CD630_24560 (ABC-type transport system, sugar-family ATP-binding protein) in Clostridioides difficile

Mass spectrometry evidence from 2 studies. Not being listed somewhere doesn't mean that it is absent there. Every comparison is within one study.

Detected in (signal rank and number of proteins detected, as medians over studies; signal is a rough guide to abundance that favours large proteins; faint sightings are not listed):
cultured cells (Clostridioides difficile with Agathobacter rectalis)	rank 23 of 1700 (1 study)
cultured cells	rank 510 of 1700 (2 studies, 47 to 980)

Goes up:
Clostridioides difficile 630 grown anaerobically in mGAM medium | co-culture with Agathobacter rectalis vs mono-culture | 1.7-fold (n=4)